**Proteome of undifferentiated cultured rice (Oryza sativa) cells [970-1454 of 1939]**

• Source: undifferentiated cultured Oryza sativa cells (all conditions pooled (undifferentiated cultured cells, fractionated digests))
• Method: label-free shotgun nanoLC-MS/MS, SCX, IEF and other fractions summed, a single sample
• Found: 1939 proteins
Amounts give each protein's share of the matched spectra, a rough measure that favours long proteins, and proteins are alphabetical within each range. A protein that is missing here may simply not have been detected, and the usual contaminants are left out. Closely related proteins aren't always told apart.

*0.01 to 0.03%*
NADPH-dependent mannose 6-phosphate reductase (A0A0N7KEL3); UspA domain-containing protein (A3AH58); Uncharacterized protein (A3CJG4); Acyl-CoA-binding domain-containing protein 6 (ACBP6); Protein argonaute 18 (AGO18); Protein argonaute 4B (AGO4B); Probable L-ascorbate peroxidase 5, chloroplastic (APX5); Acyl transferase 9 (AT9); ferroxidase (B1100D10.41).
HECT-type E3 ubiquitin transferase (B1370C05.20); Protein translation factor SUI1 homolog (B9FKY7); Uncharacterized protein (B9FRR9); Cinnamyl alcohol dehydrogenase 7 (CAD7); Copper chaperone for superoxide dismutase, chloroplastic (CCS); ESCRT-related protein CHMP1 (CHMP1); Chaperone protein ClpC1, chloroplastic (CLPC1); Probable calcium-binding protein CML16 (CML16); N-carbamoylputrescine amidase (CPA).
COP9 signalosome complex subunit 5 (CSN5); Endoribonuclease Dicer homolog 3a (DCL3A); Probable glutathione S-transferase DHAR2, chloroplastic (DHAR2); Chaperone protein dnaJ A7A, chloroplastic (DJA7A); Double-stranded RNA-binding protein 4 (DRB4); Double-stranded RNA-binding protein 7 (DRB7); Eukaryotic translation initiation factor 4E-1 (eIF4E); Electron transfer flavoprotein subunit beta, mitochondrial (ETFB); Glutamate dehydrogenase 2, mitochondrial (GDH2).
14-3-3-like protein GF14-G (GF14G); Probable indole-3-acetic acid-amido synthetase GH3.2 (GH3.2); Indole-3-acetic acid-amido synthetase GH3.8 (GH3.8); Glutamine synthetase cytosolic isozyme 1-3 (GLN1-3); Protein translation factor SUI1 homolog (GOS2); Glutaredoxin-C8 (GRXC8); Phosphoglucan, water dikinase, chloroplastic (GWD3); Delta-aminolevulinic acid dehydratase, chloroplastic (HEMB); Porphobilinogen deaminase, chloroplastic (HEMC).
17.9 kDa class I heat shock protein (HSP17.9A); Soluble inorganic pyrophosphatase (IPP); Kinesin-like protein KIN-14L (KIN14L); Leucine aminopeptidase (LKHA4); tRNA (guanosine(18)-2'-O)-methyltransferase TARBP1 (LOC_Os03g01110); Mitochondrial import inner membrane translocase subunit Tim17 family protein, expressed (LOC_Os03g02390); Os03g0122300 protein (LOC_Os03g03034); GCN5-related N-acetyltransferase, putative, expressed (LOC_Os03g05710); glucan endo-1,3-beta-D-glucosidase (LOC_Os03g12140).
Nup133 nucleoporin family protein, expressed (LOC_Os03g12450); Alpha-taxilin, putative, expressed (LOC_Os03g17930); Nucleolar protein 58 (LOC_Os03g22730); Acyl carrier protein (LOC_Os03g22950); 40S ribosomal protein S6 (LOC_Os03g27260); Os03g0390700 protein (LOC_Os03g27320); Ribosomal protein L19 (LOC_Os03g38260); Inositol-1-monophosphatase (LOC_Os03g39000); T-complex protein 1 subunit beta (LOC_Os03g42220).
Expressed protein (LOC_Os03g47270); Os03g0734400 protein (LOC_Os03g52400); Os03g0795500 protein (LOC_Os03g58130); Os03g0810800 protein (LOC_Os03g59610); Huntingtin interacting protein K, putative, expressed (LOC_Os03g61680); Expressed protein (LOC_Os03g63740); Glutathione S-transferase (LOC_Os10g22070); Delta(24)-sterol reductase (LOC_Os10g25780); Chloroplast inner envelope protein, putative, expressed (LOC_Os10g35010).
Os10g0542200 protein (LOC_Os10g39620); Os10g0548200 protein (LOC_Os10g40050); ER membrane protein complex subunit 10 (LOC_Os11g16320); Protein transport protein SEC23 (LOC_Os11g24560); Expressed protein (LOC_Os11g32780); Xaa-Pro aminopeptidase (LOC_Os11g33330); Expressed protein (LOC_Os11g34190); Mitochondrial carrier protein, expressed (LOC_Os11g48040); Mitochondrial import inner membrane translocase subunit (LOC_Os12g03460).
Expressed protein (LOC_Os12g13150); ABA-responsive protein, putative, expressed (LOC_Os12g29400); Prefoldin subunit 3 (LOC_Os12g37590); U6 snRNA-associated Sm-like protein LSm8 (LSM8); Non-specific lipid-transfer protein 1 (LTP); Microtubule-associated protein 70-1 (MAP70.1); DNA replication licensing factor MCM7 (MCM7); Monodehydroascorbate reductase 5, chlorplastic (MDAR5); Protein MOR1 (MOR1).
Peptide methionine sulfoxide reductase A4, chloroplastic (MSRA4); Peptide methionine sulfoxide reductase B5 (MSRB5); NADH-ubiquinone oxidoreductase chain 5 (nad5); NADH dehydrogenase [ubiquinone] iron-sulfur protein 3 (NAD9); Cytosolic Fe-S cluster assembly factor NBP35 (NBP35); Vesicle-fusing ATPase (NSF); Nuclear transport factor 2 (NTF2); Os02g0208900 protein (OJ1006_A02.21-1); Os02g0146900 protein (OJ1008_C03.13-1).
Nucleolar protein 10 (OJ1014_H03.24); Transmembrane 9 superfamily member (OJ1081D05.4); Os08g0139000 protein (OJ1119_D01.17-1); Elongation factor Tu (OJ1126_D09.31-1); 1,3-beta-glucan synthase (OJ1149_C12.24); Glycine-rich cell wall protein (OJ1165_F02.118); Delta-12 oleate desaturase (OJ1191_G08.29-1); Eukaryotic translation initiation factor 3 subunit L (OJ1212_C10.13); Ethylene-inducible CTR1-like protein kinase (OJ1226_A12.16).
Os07g0640100 protein (OJ1340_C08.134); phosphopyruvate hydratase (OJ1364E02.5); 60S ribosomal protein (OJ1567_G09.119); ATP synthase protein MI25 (orf25); Acetoacetyl-coenzyme A thiolase (Os01g0110400); Os01g0111200 protein (Os01g0111200); 66 kDa stress protein (Os01g0125800); Os01g0142200 protein (Os01g0142200); Os01g0175000 protein (Os01g0175000).
Os01g0179300 protein (Os01g0179300); Os01g0179700 protein (Os01g0179700); Os01g0201600 protein (Os01g0201600); Os01g0219000 protein (Os01g0219000); Large ribosomal subunit protein uL3m (Os01g0251100); Probable U6 snRNA-associated Sm-like protein LSm4 (Os01g0256900); Os01g0276200 protein (Os01g0276200); Os01g0276500 protein (Os01g0276500); Os01g0317800 protein (Os01g0317800).
Os01g0338000 protein (Os01g0338000); Os01g0542000 protein (Os01g0542000); Os01g0583200 protein (Os01g0583200); Protein arginine methyltransferase NDUFAF7 (Os01g0588800); Os01g0593500 protein (Os01g0593500); Glycosyltransferase (Os01g0597800); Neutral ceramidase (Os01g0624000); 4a-hydroxytetrahydrobiopterin dehydratase (Os01g0663500); Os01g0673600 protein (Os01g0673600).
Os01g0706500 protein (Os01g0706500); Embryonic abundant protein-like (Os01g0716500); Os01g0752800 protein (Os01g0752800); Calcyclin-binding protein (Os01g0757500); Mitochondrial glycoprotein family protein-like (Os01g0771100); Latex-abundant protein (Os01g0799900); Cysteine proteinase inhibitor 1 (Os01g0803200); NADH-cytochrome b5 reductase (Os01g0814900); Methionyl-tRNA synthetase-like protein (Os01g0821800).
Zinc finger CCCH domain-containing protein 11 (Os01g0834700); E2 ubiquitin-conjugating enzyme (Os01g0839700); DNA polymerase alpha catalytic subunit (Os01g0868300); Amino acid carrier (Os01g0878700); Probable NADPH:quinone oxidoreductase 1 (Os01g0953600); Thioredoxin Y, chloroplastic (Os01g0963400); UDP-D-apiose/UDP-D-xylose synthase (Os01g0969100); Os02g0103700 protein (Os02g0103700); Os02g0104800 protein (Os02g0104800).
Os02g0117200 protein (Os02g0117200); Os02g0168900 protein (Os02g0168900); Dem protein (Os02g0178500); Ubiquitin receptor RAD23 (Os02g0179300); Os02g0180200 protein (Os02g0180200); Chorismate mutase (Os02g0180500); Zinc finger CCCH domain-containing protein 14 (Os02g0194200); TBCC domain-containing protein 1 (Os02g0194800); Os02g0205000 protein (Os02g0205000).
Elongation factor 1-gamma 1 (Os02g0220600); Citrate synthase (Os02g0232400); T-complex protein 1 subunit gamma (Os02g0247200); Os02g0504500 protein (Os02g0504500); Os02g0529700 protein (Os02g0529700); glutathione transferase (Os02g0564000); Aldose 1-epimerase (Os02g0575800); GTP-binding protein yptm3 (Os02g0586400); glycerophosphodiester phosphodiesterase (Os02g0588500).
Membrane-associated salt-inducible protein like (Os02g0633200); Os02g0686600 protein (Os02g0686600); histidinol-phosphate transaminase (Os02g0709200); Os02g0710900 protein (Os02g0710900); Os02g0732700 protein (Os02g0732700); dihydropyrimidine dehydrogenase (NADP(+)) (Os02g0736400); Os02g0756800 protein (Os02g0756800); Ethylene-responsive protein (Os02g0760500); Os02g0771200 protein (Os02g0771200).
UMP-CMP kinase 4 (Os02g0778400); Os02g0779200 protein (Os02g0779200); mitogen-activated protein kinase kinase (Os02g0787300); Transmembrane 9 superfamily member (Os02g0797700); Os02g0805600 protein (Os02g0805600); Os02g0815000 protein (Os02g0815000); Os02g0815800 protein (Os02g0815800); Os02g0829800 protein (Os02g0829800); NADH dehydrogenase [ubiquinone] 1 beta subcomplex subunit 7 (Os03g0129900).
Probable histone H2A variant 1 (Os03g0162200); Os03g0166000 protein (Os03g0166000); Os03g0214600 protein (Os03g0214600); Coatomer subunit gamma-1 (Os03g0227000); UDP-glucuronate decarboxylase (Os03g0278000); Arginine biosynthesis bifunctional protein ArgJ, chloroplastic (Os03g0279400); Os03g0279900 protein (Os03g0279900); U2 small nuclear ribonucleoprotein B'' (Os03g0298800); Adenylosuccinate lyase (Os03g0313600).
Zinc finger CCCH domain-containing protein 23 (Os03g0329200); Os03g0332700 protein (Os03g0332700); Os03g0333100 protein (Os03g0333100); Eukaryotic translation initiation factor 2 subunit beta (Os03g0333300); Os03g0353400 protein (Os03g0353400); Protein SPIRAL1-like 1 (Os03g0417800); Mitotic checkpoint protein (Os03g0448600); Os03g0569900 protein (Os03g0569900); Os03g0596900 protein (Os03g0596900).
Os03g0627500 protein (Os03g0627500); Prefoldin subunit 4 (Os03g0628900); Os03g0708900 protein (Os03g0708900); Coatomer subunit alpha-2 (Os03g0711500); Os03g0760800 protein (Os03g0760800); Os03g0788300 protein (Os03g0788300); Os03g0811700 protein (Os03g0811700); Mitochondrial import inner membrane translocase subunit (Os03g0825400); Os03g0840900 protein (Os03g0840900).
UMP-CMP kinase 2 (Os04g0105500); OSJNBb0050O03.8 protein (Os04g0117100); Os04g0118900 protein (Os04g0118900); Prostaglandin E synthase 2 (Os04g0244400); Os04g0249600 protein (Os04g0249600); Probable cleavage and polyadenylation specificity factor subunit 1 (Os04g0252200); Probable aldo-keto reductase 2 (Os04g0338000); Cysteine proteinase inhibitor 10 (Os04g0350100); Os04g0378200 protein (Os04g0378200).
OSJNBa0044M19.9 protein (Os04g0386600); 2-oxoglutarate dehydrogenase, mitochondrial (Os04g0390000); Os04g0395700 protein (Os04g0395700); COP9 signalosome complex subunit 8 (Os04g0428900); Protein TIC 40, chloroplastic (Os04g0439900); OSJNBa0027P08.4 protein (Os04g0444600); peptidylprolyl isomerase (Os04g0446500); Os04g0483500 protein (Os04g0483500); DNA-directed RNA polymerase subunit (Os04g0492300).
ATP-dependent Clp protease proteolytic subunit (Os04g0525600); Mitochondrial import inner membrane translocase subunit (Os04g0581300); OSJNBa0009P12.17 protein (Os04g0592400); OSJNBa0009P12.21 protein (Os04g0592700); OSJNBa0058K23.12 protein (Os04g0619500); Aminomethyltransferase (Os04g0623800); Os04g0628600 protein (Os04g0628600); Os04g0636900 protein (Os04g0636900); Oryzain alpha chain (Os04g0650000).
OSJNBa0084K01.16 protein (Os04g0663300); Zinc finger CCCH domain-containing protein 31 (Os04g0665700); Os04g0671700 protein (Os04g0671700); Os04g0685800 protein (Os04g0685800); Soluble inorganic pyrophosphatase (Os05g0114000); Large ribosomal subunit protein uL10c (Os05g0121500); Os05g0155300 protein (Os05g0155300); arginine--tRNA ligase (Os05g0163000); Os05g0182000 protein (Os05g0182000).
Serine/threonine-protein phosphatase 5 (Os05g0204900); Small nuclear ribonucleoprotein Sm D2 (Os05g0314100); Os05g0363600 protein (Os05g0363600); 'putative endo-1,31,4-beta-D-glucanase (Os05g0399200); peptidylprolyl isomerase (Os05g0458100); 60S ribosomal protein L30 (Os05g0490100); assimilatory sulfite reductase (ferredoxin) (Os05g0503300); Large ribosomal subunit protein bL9c (Os05g0528900); 50S ribosomal protein L12 (Os05g0554100).
Ketol-acid reductoisomerase, chloroplastic (Os05g0573700); Acetyltransferase component of pyruvate dehydrogenase complex (Os06g0105400); Os06g0106100 protein (Os06g0106100); Os06g0113900 protein (Os06g0113900); Cytochrome c oxidase subunit Vb (Os06g0142700); Os06g0173100 protein (Os06g0173100); Aminopeptidase C (Os06g0215300); dynamin GTPase (Os06g0247800); Os06g0308300 protein (Os06g0308300).
Formate dehydrogenase 1, mitochondrial (Os06g0486800); Reticulon-like protein (Os06g0503400); Aspartate aminotransferase (Os06g0548000); Os06g0608500 protein (Os06g0608500); Probable GDP-L-fucose synthase 1 (Os06g0652400); Os06g0691200 protein (Os06g0691200); Os06g0708600 protein (Os06g0708600); Os06g0730800 protein (Os06g0730800); Os07g0170000 protein (Os07g0170000).
Glycine-rich RNA-binding protein-like (Os07g0187300); Os07g0440100 protein (Os07g0440100); Os07g0548900 protein (Os07g0548900); Os07g0603100 protein (Os07g0603100); Acidic leucine-rich nuclear phosphoprotein 32-related protein 1 (Os07g0607800); Os07g0613200 protein (Os07g0613200); Peroxidase (Os07g0639000); 60S ribosome subunit biogenesis protein NIP7 homolog (Os07g0670600); Lon protease homolog, mitochondrial (Os07g0689300).
MA3 domain-containing protein (Os08g0120500); Os08g0176800 protein (Os08g0176800); Os08g0177700 protein (Os08g0177700); Glucose-6-phosphate/phosphate translocator (Os08g0187800); Os08g0310100 protein (Os08g0310100); Os08g0427900 protein (Os08g0427900); Os08g0430700 protein (Os08g0430700); Dihydrolipoamide acetyltransferase component of pyruvate dehydrogenase complex (Os08g0431300); Os08g0440100 protein (Os08g0440100).
Os08g0464000 protein (Os08g0464000); Protein transport protein SEC23 (Os08g0474700); Os08g0513600 protein (Os08g0513600); Os08g0530200 protein (Os08g0530200); glycine--tRNA ligase (Os08g0538000); Os08g0543900 protein (Os08g0543900); Acyl carrier protein (Os08g0549300); F1F0-ATPase inhibitor protein (Os08g0559000); Peptidyl-prolyl cis-trans isomerase (Os08g0559400).
Os09g0133200 protein (Os09g0133200); Probable NADH kinase (Os09g0345700); Annexin (Os09g0394900); Ribulose-phosphate 3-epimerase, cytoplasmic isoform (Os09g0505700); Os09g0509000 protein (Os09g0509000); Os09g0514600 protein (Os09g0514600); Os09g0540600 protein (Os09g0540600); Os09g0567800 protein (Os09g0567800); Probable NAD(P)H-dependent oxidoreductase 1 (Os10g0113000).
phenylalanine--tRNA ligase (Os10g0400800); Os10g0464100 protein (Os10g0464100); Eukaryotic translation initiation factor isoform 4E-2 (Os10g0467600); Os10g0495300 protein (Os10g0495300); Os10g0518800 protein (Os10g0518800); Os10g0545300 protein (Os10g0545300); 60S ribosomal protein L27 (Os10g0564300); Ankyrin protein (Os10g0580700); Os11g0147100 protein (Os11g0147100).
Coatomer subunit beta-1 (Os11g0174000); Os11g0199700 protein (Os11g0199700); Os11g0568600 protein (Os11g0568600); Os11g0660300 protein (Os11g0660300); 2-isopropylmalate synthase (Os12g0138900); ACT domain-containing protein ACR (Os12g0152700); Os12g0236500 protein (Os12g0236500); Os12g0277500 protein (Os12g0277500); Zinc finger CCCH domain-containing protein 65 (Os12g0278800).
Small ribosomal subunit protein eS1 (Os12g0406200); Protein SPIRAL1-like 3 (Os12g0502000); Os12g0555000 protein (Os12g0555000); Os12g0555500 protein (Os12g0555500); Os12g0563600 protein (Os12g0563600); Os12g0604800 protein (Os12g0604800); Os12g0613500 protein (Os12g0613500); Pyruvate dehydrogenase E1 component subunit beta-3, chloroplastic (Os12g0616900); 5-methyltetrahydropteroyltriglutamate--homocysteine methyltransferase 2 (Os12g0624000).
Os12g0632000 protein (Os12g0632000); 21D7 (Os21D7); NAD-dependent isocitrate dehydrogenase c2 (OsIDHc:2); Uncharacterized protein (OSJNAa0034B05.4); 60S ribosomal export protein NMD3 (OSJNBa0003O19.24); Mec-8 (OSJNBa0012K14.14); Uncharacterized protein (OSJNBa0013D02.8); Molybdopterin biosynthesis protein CNX1 (OSJNBa0015K02.22); 40S ribosomal protein S26 (OSJNBa0018K15.3).
Macronuclear development protein (OSJNBa0027J18.5); NUDIX hydrolase (OSJNBa0028F23.8); RING-type E3 ubiquitin transferase (OSJNBa0029C15.10); Tetratricopeptide repeat protein (OSJNBa0029C15.16); Salt-inducible protein kinase (OSJNBa0035I03.36); UBX domain-containing protein (OSJNBa0043A12.36); acetylornithine transaminase (OSJNBa0056I11.12); CGI-203 homolog (OSJNBa0060A14.13); CHP-rich zinc finger protein-like (OSJNBb0041B22.112-2).
3-ketoacyl-CoA synthase (OSJNBb0076N15.12); Uncharacterized protein (OsJ_00315); E3 ubiquitin-protein ligase (OsJ_00368); E2 ubiquitin-conjugating enzyme (OsJ_00999); K Homology domain-containing protein (OsJ_01028); Pre-mRNA-processing protein 40A (OsJ_02081); RWD domain-containing protein (OsJ_02219); Uncharacterized protein (OsJ_02376); Uncharacterized protein (OsJ_02383).
NAB domain-containing protein (OsJ_02876); Pyruvate kinase (OsJ_02894); persulfide dioxygenase (OsJ_02942); Protein-lysine N-methyltransferase OsJ_03050 (OsJ_03050); Uncharacterized protein (OsJ_03509); UspA domain-containing protein (OsJ_03696); NADP-dependent oxidoreductase domain-containing protein (OsJ_04072); GYF domain-containing protein (OsJ_04600); Xylanase inhibitor C-terminal domain-containing protein (OsJ_04691).
Nucleoporin-like protein (OsJ_05342); Sulfurtransferase (OsJ_05521); RRM domain-containing protein (OsJ_05839); GB1/RHD3-type G domain-containing protein (OsJ_06401); Importin N-terminal domain-containing protein (OsJ_06714); Mitochondrial NADH:ubiquinone oxidoreductase 29 kDa subunit (OsJ_06861); Eukaryotic translation initiation factor 2A (OsJ_07449); Ubiquitin carboxyl-terminal hydrolase (OsJ_07774); Peptidase M16C associated domain-containing protein (OsJ_08475).
Uncharacterized protein (OsJ_08619); PB1 domain-containing protein (OsJ_08808); oligopeptidase A (OsJ_08986); 1,3-beta-glucan synthase (OsJ_09196); Exosome complex exonuclease RRP44 homolog A (OsJ_09271); USP domain-containing protein (OsJ_09540); 6-phosphofructo-2-kinase domain-containing protein (OsJ_10467); RRM domain-containing protein (OsJ_10806); Uncharacterized protein (OsJ_10958).
SEC7 domain-containing protein (OsJ_12011); Uncharacterized protein (OsJ_12160); 1-phosphatidylinositol 4-kinase (OsJ_12315); OSJNBa0094O15.14 protein (OsJ_13507); Cysteine synthase (OsJ_13780); DNA-repair protein Xrcc1 N-terminal domain-containing protein (OsJ_13867); Cell division cycle 5-like protein (OsJ_14362); 1,4-alpha-glucan branching enzyme (OsJ_14706); PHD-type domain-containing protein (OsJ_16106).
MICOS complex subunit MIC60 (OsJ_16326); Histidine--tRNA ligase, cytoplasmic (OsJ_17145); DUF1421 domain-containing protein (OsJ_17276); Uncharacterized protein (OsJ_17672); Cytochrome c domain-containing protein (OsJ_17962); Peptidase C1A papain C-terminal domain-containing protein (OsJ_17999); Anaphase-promoting complex subunit 1 (OsJ_18189); Uncharacterized protein (OsJ_18278); UspA domain-containing protein (OsJ_18765).
Proteasome subunit alpha type (OsJ_19022); KOW domain-containing protein (OsJ_19129); GB1/RHD3-type G domain-containing protein (OsJ_19548); Nucleoside diphosphate kinase (OsJ_19780); CAF17 C-terminal domain-containing protein (OsJ_20031); Chromatin structure-remodeling complex protein SYD (OsJ_20855); FKBP12-interacting protein of 37 kDa (OsJ_21344); DJ-1/PfpI domain-containing protein (OsJ_21561); Vacuolar proton pump subunit B (OsJ_21740).
NAD-dependent epimerase/dehydratase domain-containing protein (OsJ_22181); DNA-directed RNA polymerase RBP11-like dimerisation domain-containing protein (OsJ_23266); Uncharacterized protein (OsJ_23425); Glucose-6-phosphate 1-dehydrogenase (OsJ_23916); PCI domain-containing protein (OsJ_24300); Uncharacterized protein (OsJ_24329); WPP domain-containing protein (OsJ_24968); Eukaryotic translation initiation factor 5A (OsJ_24987); E1 ubiquitin-activating enzyme (OsJ_25682).
RNA helicase (OsJ_26445); W2 domain-containing protein (OsJ_26502); GMP synthase [glutamine-hydrolyzing] (OsJ_26892); UBC core domain-containing protein (OsJ_27106); Uncharacterized protein (OsJ_29150); Phosphoribosylaminoimidazole-succinocarboxamide synthase, chloroplastic (OsJ_29683); Zinc finger CCCH domain-containing protein 19 (OsJ_30101); glutathione-disulfide reductase (OsJ_31517); Uncharacterized protein (OsJ_32502).
40S ribosomal protein S25 (OsJ_33003); Prefoldin subunit 2 (OsJ_34302); AAA+ ATPase domain-containing protein (OsJ_34736); glucan endo-1,3-beta-D-glucosidase (OsJ_34867); Macrophage migration inhibitory factor homolog (OsJ_34950); Tryptophan--tRNA ligase, cytoplasmic (OsJ_36387); Os01g0150000 protein (P0009G03.2-1); 26S proteasome regulatory particle triple-A ATPase subunit4 (P0026H03.35-1); p0402A09.11 protein (P0402A09.11).
p0432B10.9 protein (P0432B10.9); Os07g0661700 protein (P0453E03.109); Pre-mRNA splicing factor SF2 (P0470D12.143-1); Poly(A) binding protein (P0471A11.31-2); Chloroplast nucleoid DNA-binding protein-like protein (P0478E02.13); Os06g0232000 protein (P0479H10.4-1); Non-green plastid inner envelope membrane protein (P0485B12.14); glutamine--tRNA ligase (P0510F03.13-1); Trafficking protein particle complex subunit (P0524G08.123).
ribose-5-phosphate isomerase (P0534H07.29-1); threonine synthase (P0560C03.1); RNA and export factor binding protein (P0565A07.101); Glycine cleavage system H protein (P0637D03.44-1); Tubulin-specific chaperone A (P0643F09.19-1); Cytosolic factor-like protein (P0698A10.10-1); Purine rich element binding protein B-like (P0699D11.18); Eukaryotic translation initiation factor 5 (P0706E03.4-1); Proteasome subunit alpha type-7-B (PAD1).
ATP-dependent 6-phosphofructokinase (PFK); Protein PHOSPHATE-INDUCED 1 homolog (PHI-1); DNA polymerase delta catalytic subunit (POLD1); Aspartic proteinase (RAP); Cysteine and histidine-rich domain-containing protein RAR1 (RAR1); Cysteine endopeptidase Rep1 (REP1); Os06g0257450 protein (RnrS1); Replication protein A 32 kDa subunit A (RPA2A); Large ribosomal subunit protein uL3 (RPL3).
Large ribosomal subunit protein uL18z (RPL5A); Ubiquitin-ribosomal protein eS31y fusion protein (RPS27AB); Small ribosomal subunit protein eS8 (RPS8); Large ribosomal subunit protein uL16z (SC34); Probable RNA-dependent RNA polymerase SHL2 (SHL2); SNW/SKI-interacting protein A (SKIPA); Stromal processing peptidase, chloroplastic (SPP); Sucrose synthase 2 (SUS2); Mitochondrial import inner membrane translocase subunit Tim9 (TIM9).
Os02g0697300 protein (tom1); Trafficking protein particle complex II-specific subunit 120 homolog (TRS120); Tubulin beta-3 chain (TUBB3); Ureidoglycolate hydrolase (UAH); Probable inactive UDP-arabinopyranose mutase 2 (UAM2); Ubiquitin carboxyl-terminal hydrolase 26 (UBP26); Urease accessory protein G (UREG); Mitochondrial outer membrane protein porin 6 (VDAC6).